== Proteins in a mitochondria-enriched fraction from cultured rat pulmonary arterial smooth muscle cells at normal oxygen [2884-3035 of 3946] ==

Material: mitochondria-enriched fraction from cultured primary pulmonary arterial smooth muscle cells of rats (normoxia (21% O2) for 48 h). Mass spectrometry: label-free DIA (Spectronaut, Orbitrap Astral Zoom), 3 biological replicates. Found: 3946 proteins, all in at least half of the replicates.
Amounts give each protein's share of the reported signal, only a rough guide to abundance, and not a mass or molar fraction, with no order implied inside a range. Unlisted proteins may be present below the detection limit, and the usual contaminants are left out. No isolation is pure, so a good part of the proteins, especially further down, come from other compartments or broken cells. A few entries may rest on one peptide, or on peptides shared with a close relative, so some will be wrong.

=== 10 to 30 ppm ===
Acss3 (Acyl-CoA synthetase short-chain family member 3, mitochondrial) [A0A0G2K047]; usual location: mitochondrion
Adh7 (All-trans-retinol dehydrogenase [NAD(+)] ADH7) [P41682]; usual location: cytoplasm
Adnp (Activity-dependent neuroprotector homeobox protein) [Q9JKL8]; usual location: nucleus and chromosome
Afdn (Afadin) [O35889]; usual location: cell junction and adherens junction
Akap11 (A-kinase anchor protein 11) [Q62924]; usual location: peroxisome
Akr7a3 (Aldo-keto reductase family 7 member A3) [P38918]; usual location: cytoplasm
Alad (Delta-aminolevulinic acid dehydratase) [P06214]; usual location: cytoplasm and cytosol
Amdhd2 (N-acetylglucosamine-6-phosphate deacetylase) [Q5BJY6]
Anapc5 (Anaphase-promoting complex subunit 5) [A1L1K3]; usual location: nucleus and cytoplasm
Aqp11 (Aquaporin-11) [Q8CHM1]; usual location: endoplasmic reticulum and cytoplasmic vesicle membrane
Arhgap35 (Rho GTPase-activating protein 35) [P81128]; usual location: cytoplasm and cytoskeleton
Arln (Sarcoplasmic/endoplasmic reticulum calcium ATPase regulator ARLN) [Q498U0]; usual location: endoplasmic reticulum
Babam1 (BRISC and BRCA1-A complex member 1) [Q5XIJ6]; usual location: cytoplasm and nucleus
Bmal1 (Basic helix-loop-helix ARNT-like protein 1) [Q9EPW1]; usual location: nucleus and cytoplasm
Btg3 (Protein BTG3) [O88677]
Cadm4 (Cell adhesion molecule 4) [Q1WIM1]; usual location: membrane
Cdk1 (Cyclin-dependent kinase 1) [P39951]; usual location: nucleus and cytoplasm
Chm (Rab proteins geranylgeranyltransferase component A 1) [P37727]; usual location: cytoplasm and cytosol
Clstn1 (Calsyntenin-1) [Q6Q0N0]; usual location: postsynaptic cell membrane and endoplasmic reticulum
Cnnm4 (Metal transporter CNNM4) [P0C588]; usual location: cell membrane
Coq10b (Coenzyme Q-binding protein COQ10 homolog B, mitochondrial) [Q5I0I9]; usual location: mitochondrion
Crebbp (Histone lysine acetyltransferase CREBBP) [Q6JHU9]; usual location: cytoplasm and nucleus
Crnkl1 (Crooked neck-like protein 1) [P63155]; usual location: nucleus
Ctsc (Dipeptidyl peptidase 1) [P80067]; usual location: lysosome
Cyld (Ubiquitin carboxyl-terminal hydrolase CYLD) [Q66H62]; usual location: cytoplasm and perinuclear region
Cyp4v2 (Cytochrome P450 4V2) [A2RRT9]; usual location: endoplasmic reticulum
Ddc (Aromatic-L-amino-acid decarboxylase) [P14173]
Ddx52 (Probable ATP-dependent RNA helicase DDX52) [Q99PT0]; usual location: nucleus and nucleolus
Dlg4 (Disks large homolog 4) [P31016]; usual location: cell membrane and postsynaptic density
Dlgap4 (Disks large-associated protein 4) [P97839]; usual location: membrane
Dpcd (Protein DPCD) [Q6AYM4]
Dstyk (Dual serine/threonine and tyrosine protein kinase) [Q6XUX2]; usual location: cytoplasm and cell membrane
Dzip1l (Cilium assembly protein DZIP1L) [Q5XIA0]; usual location: cytoplasm and cytoskeleton
Epha5 (Ephrin type-A receptor 5) [P54757]; usual location: cell membrane and cell projection
Exosc9 (Exosome complex component RRP45) [Q4QR75]; usual location: cytoplasm and nucleus
Fam234a (Protein FAM234A) [Q5M7W6]; usual location: membrane
Fars2 (Phenylalanine--tRNA ligase, mitochondrial) [Q6AYQ3]; usual location: mitochondrion
Flt1 (Vascular endothelial growth factor receptor 1) [P53767]; usual location: cell membrane and endosome
Fmc1 (Protein FMC1 homolog) [Q4G012]; usual location: mitochondrion
Fmo4 (Dimethylaniline monooxygenase [N-oxide-forming] 4) [Q8K4B7]; usual location: microsome membrane and endoplasmic reticulum
Foxp1 (Forkhead box protein P1) [Q498D1]; usual location: nucleus
Fzd1 (Frizzled-1) [Q08463]; usual location: cell membrane
Fzd8 (Frizzled-8) [Q498S8]; usual location: membrane and Golgi
Gab2 (GRB2-associated-binding protein 2) [Q9EQH1]; usual location: cytoplasm and cell membrane
Galk2 (N-acetylgalactosamine kinase) [Q5XIG6]
Galnt11 (Polypeptide N-acetylgalactosaminyltransferase 11) [Q6P6V1]; usual location: Golgi
Gja4 (Gap junction alpha-4 protein) [Q03190]; usual location: cell membrane and cell junction
Gne (Bifunctional UDP-N-acetylglucosamine 2-epimerase/N-acetylmannosamine kinase) [O35826]; usual location: cytoplasm and cytosol
Grn (Progranulin) [P23785]; usual location: secreted and lysosome
Gtpbp1 (GTP-binding protein 1) [D2XV59]; usual location: cytoplasm
Hao2 (2-Hydroxyacid oxidase 2) [Q07523]; usual location: peroxisome
Hdac4 (Histone deacetylase 4) [Q99P99]; usual location: nucleus and cytoplasm
Hexim1 (Protein HEXIM1) [Q5M9G1]; usual location: nucleus and cytoplasm
Hikeshi (Protein Hikeshi) [Q5M808]; usual location: cytoplasm and cytosol
Ints14 (Integrator complex subunit 14) [Q66H58]; usual location: nucleus
Jpt2 (Jupiter microtubule associated homolog 2) [Q5BK20]; usual location: cytoplasm and nucleus
Kalrn (Kalirin) [P97924]; usual location: cytoplasm and cytoskeleton
Kcnk2 (Potassium channel subfamily K member 2) [Q920B6]; usual location: cell membrane and endoplasmic reticulum
Keap1 (Kelch-like ECH-associated protein 1) [P57790]; usual location: cytoplasm and nucleus
Laptm4b (Lysosomal-associated transmembrane protein 4B) [Q5U1W4]; usual location: endomembrane system and late endosome membrane
Lgals3 (Galectin-3) [P08699]; usual location: cytoplasm and nucleus
Limd2 (LIM domain-containing protein 2) [Q4KM31]; usual location: cytoplasm and nucleus
Llgl1 (Lethal(2) giant larvae protein homolog 1) [Q8K4K5]; usual location: early endosome membrane and Golgi
Lysmd3 (LysM and putative peptidoglycan-binding domain-containing protein 3) [Q5M836]; usual location: cell membrane and Golgi
Maged1 (Melanoma-associated antigen D1) [Q9ES73]; usual location: cytoplasm and cell membrane
Mbp (Myelin basic protein) [P02688]; usual location: myelin membrane
Mef2d (Myocyte-specific enhancer factor 2D) [O89038]; usual location: nucleus
Mgrn1 (E3 ubiquitin-protein ligase MGRN1) [Q5XIQ4]; usual location: cytoplasm and cytosol
Mib2 (E3 ubiquitin-protein ligase MIB2) [Q68LP1]; usual location: cytoplasm and endosome
Mitd1 (MIT domain-containing protein 1) [Q5I0J5]; usual location: late endosome membrane and midbody
Mmd (Monocyte to macrophage differentiation factor) [Q719N3]; usual location: late endosome membrane and lysosome
Mme (Neprilysin) [P07861]; usual location: cell membrane
Morf4l2 (Mortality factor 4-like protein 2) [Q6QI89]; usual location: nucleus
Mta1 (Metastasis-associated protein MTA1) [Q62599]; usual location: nucleus and cytoplasm
Mterf3 (Transcription termination factor 3, mitochondrial) [Q6P6Q6]; usual location: mitochondrion
Nanp (N-acylneuraminate-9-phosphatase) [Q5M969]
Nek6 (Serine/threonine-protein kinase Nek6) [P59895]; usual location: cytoplasm and nucleus
Nfkb1 (Nuclear factor NF-kappa-B p105 subunit) [Q63369]; usual location: cytoplasm and nucleus
Notch3 (Neurogenic locus notch homolog protein 3) [Q9R172]; usual location: cell membrane and nucleus
Nrdc (Nardilysin) [P47245]; usual location: mitochondrion and cell projection
Nudt18 (8-oxo-dGDP phosphatase NUDT18) [Q641Y7]
Orai1 (Calcium release-activated calcium channel protein 1) [Q5M848]; usual location: cell membrane and basolateral cell membrane
Oxr1 (Oxidation resistance protein 1) [Q4V8B0]; usual location: mitochondrion
Palmd (Palmdelphin) [Q4KM62]; usual location: cytoplasm and cell projection
Pan2 (PAN2-PAN3 deadenylation complex catalytic subunit Pan2) [Q6IE70]; usual location: cytoplasm and p-body
Pggt1b (Geranylgeranyl transferase type-1 subunit beta) [P53610]
Phyhd1 (Phytanoyl-CoA dioxygenase domain-containing protein 1) [Q5BJP9]
Pitpnm1 (Membrane-associated phosphatidylinositol transfer protein 1) [Q5U2N3]; usual location: cytoplasm and Golgi
Plpp7 (Inactive phospholipid phosphatase 7) [Q5FVJ3]; usual location: nucleus and endoplasmic reticulum
Pnpo (Pyridoxine-5'-phosphate oxidase) [O88794]
Pom121 (Nuclear envelope pore membrane protein POM 121) [P52591]; usual location: nucleus and nuclear pore complex
Prxl2b (Prostamide/prostaglandin F synthase) [D3ZVR7]; usual location: cytoplasm and cytosol
Ralgapa1 (Ral GTPase-activating protein subunit alpha-1) [O55007]; usual location: cytoplasm and nucleus
Rasa2 (Ras GTPase-activating protein 2) [Q63713]; usual location: cell membrane
Raver1 (Ribonucleoprotein PTB-binding 1) [Q5XI28]; usual location: nucleus and cytoplasm
Rbm5 (RNA-binding protein 5) [B2GV05]; usual location: nucleus
Rbp1 (Retinol-binding protein 1) [P02696]; usual location: cytoplasm and lipid droplet
Reep6 (Receptor expression-enhancing protein 6) [Q5XI60]; usual location: endoplasmic reticulum and cytoplasmic vesicle
Rgn (Regucalcin) [Q03336]; usual location: cytoplasm
Rin1 (Ras and Rab interactor 1) [P97680]; usual location: cytoplasm and membrane
Rnf40 (E3 ubiquitin-protein ligase BRE1B) [Q8CJB9]; usual location: nucleus
Rps6kb1 (Ribosomal protein S6 kinase beta-1) [P67999]; usual location: cytoplasm and synapse
Rwdd4 (RWD domain-containing protein 4) [Q569B7]
S1pr1 (Sphingosine 1-phosphate receptor 1) [P48303]; usual location: cell membrane and endosome
Serpina11 (Serpin A11) [Q7TPA5]; usual location: secreted
Sh3bgrl3 (SH3 domain-binding glutamic acid-rich-like protein 3) [B2RZ27]; usual location: cytoplasm and cytosol
Slc3a1 (Amino acid transporter heavy chain SLC3A1) [Q64319]; usual location: cell membrane and apical cell membrane
Smad2 (Mothers against decapentaplegic homolog 2) [O70436]; usual location: cytoplasm and nucleus
Smim12 (Small integral membrane protein 12) [D4ACP2]; usual location: membrane
Snap47 (Synaptosomal-associated protein 47) [Q6P6S0]; usual location: endomembrane system and cytoplasm
Sort1 (Sortilin) [O54861]; usual location: Golgi and endosome membrane
Srebf2 (Sterol regulatory element-binding protein 2) [Q3T1I5]; usual location: endoplasmic reticulum and Golgi
Ssbp3 (Single-stranded DNA-binding protein 3) [Q9R050]; usual location: nucleus
St7l (Suppressor of tumorigenicity 7 protein-like) [Q68FW3]; usual location: membrane
Stimate (Store-operated calcium entry regulator STIMATE) [Q7TSW6]; usual location: endoplasmic reticulum
Sytl4 (Synaptotagmin-like protein 4) [Q8VHQ7]; usual location: membrane and cytoplasmic vesicle
Tcn2 (Transcobalamin-2) [Q9R0D6]; usual location: secreted
Tdrd3 (Tudor domain-containing protein 3) [Q66HC1]; usual location: cytoplasm and nucleus
Tecpr1 (Tectonin beta-propeller repeat-containing protein 1) [Q3ZBA0]; usual location: cytoplasmic vesicle and autophagosome membrane
Timm10 (Mitochondrial import inner membrane translocase subunit Tim10) [P62074]; usual location: mitochondrion
Tmem126b (Complex I assembly factor TMEM126B, mitochondrial) [B2RZD2]; usual location: mitochondrion
Tmem150a (Transmembrane protein 150A) [Q9QZE9]; usual location: cell membrane
Tmem39b (Transmembrane protein 39B) [Q66H44]; usual location: endoplasmic reticulum
Tp53i11 (Tumor protein p53-inducible protein 11) [B3DMA0]; usual location: membrane
Trmt1l (tRNA (guanine(27)-N(2))-dimethyltransferase) [Q496Z9]; usual location: nucleus and nucleolus
Ttc17 (Tetratricopeptide repeat protein 17) [B5DEL3]; usual location: cytoplasm and cell membrane
Ttc19 (Tetratricopeptide repeat protein 19, mitochondrial) [D4A6D7]; usual location: mitochondrion
Txndc9 (Thioredoxin domain-containing protein 9) [Q8K581]; usual location: cytoplasm and nucleus
Usp10 (Ubiquitin carboxyl-terminal hydrolase 10) [Q3KR59]; usual location: cytoplasm and nucleus
Vezt (Vezatin) [Q5XI52]; usual location: cell membrane and cell projection
Yod1 (Ubiquitin thioesterase OTU1) [Q32Q05]; usual location: cytoplasm
Ythdc1 (YTH domain-containing protein 1) [Q9QY02]; usual location: nucleus
Zfyve27 (Protrudin) [Q6P7B7]; usual location: recycling endosome membrane and endoplasmic reticulum

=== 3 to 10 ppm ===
Camsap1 (Calmodulin-regulated spectrin-associated protein 1) [D3Z8E6]; usual location: cytoplasm and cytoskeleton
Ctu2 (Cytoplasmic tRNA 2-thiolation protein 2) [Q3B7U4]; usual location: cytoplasm
Dok1 (Docking protein 1) [Q4QQV2]; usual location: cytoplasm and nucleus
Gpc1 (Glypican-1) [P35053]; usual location: cell membrane and endosome
Naprt (Nicotinate phosphoribosyltransferase) [Q6XQN1]; usual location: cytoplasm and cytosol
Pi4k2b (Phosphatidylinositol 4-kinase type 2-beta) [Q5XIL2]; usual location: cytoplasm and cytosol
Ppp4c (Serine/threonine-protein phosphatase 4 catalytic subunit) [Q5BJ92]; usual location: cytoplasm and nucleus
Prrx1 (Paired mesoderm homeobox protein 1) [P63014]; usual location: nucleus
Prss23 (Serine protease 23) [Q6AY61]; usual location: secreted
Ralbp1 (RalA-binding protein 1) [Q62796]; usual location: cell membrane and cytoplasm
Rapgef2 (Rap guanine nucleotide exchange factor 2) [F1M386]; usual location: cell membrane and cytoplasm
Rgs3 (Regulator of G-protein signaling 3) [P49797]; usual location: cytoplasm and membrane
Rnf2 (E3 ubiquitin-protein ligase RING2) [Q4KLY4]; usual location: nucleus and cytoplasm
Rpusd4 (Pseudouridylate synthase RPUSD4, mitochondrial) [Q4QQT0]; usual location: mitochondrion and nucleus
Selenos (Selenoprotein S) [Q8VHV8]; usual location: endoplasmic reticulum and cytoplasm
Slc20a1 (Sodium-dependent phosphate transporter 1) [Q9JJP0]; usual location: cell membrane
Slc30a1 (Proton-coupled zinc antiporter SLC30A1) [Q62720]; usual location: cell membrane and basolateral cell membrane
Vars2 (Valine--tRNA ligase, mitochondrial) [Q6MG21]; usual location: mitochondrion
Wdr45 (WD repeat domain phosphoinositide-interacting protein 4) [Q5U2Y0]; usual location: preautophagosomal structure and cytoplasm